== PE 44:7 ==

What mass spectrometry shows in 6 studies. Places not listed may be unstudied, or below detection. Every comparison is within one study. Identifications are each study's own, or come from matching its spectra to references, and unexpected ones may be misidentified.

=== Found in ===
skeletal muscle (Mus musculus) [3 studies]
liver (Mus musculus) [2 studies]
brown adipose tissue (Mus musculus) [1 study]
brain (Mus musculus) [1 study]
spinal cord (Mus musculus) [1 study]
cultured cells (Trypanosoma brucei brucei) [1 study]

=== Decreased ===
femoral muscle of male C57BL/6J mice | aged (112 weeks) vs young (8 weeks) | 1.8x (n=5)
spinal cord of Plp1-iCKO-Myrf mice | Cre-positive (Myrf loss) vs Cre-negative, 12 weeks after tamoxifen | 2.7x (n=5)
spinal cord of Plp1-iCKO-Myrf mice | Cre-positive (Myrf loss) vs Cre-negative, 18 weeks after tamoxifen | 2.7x (n=8)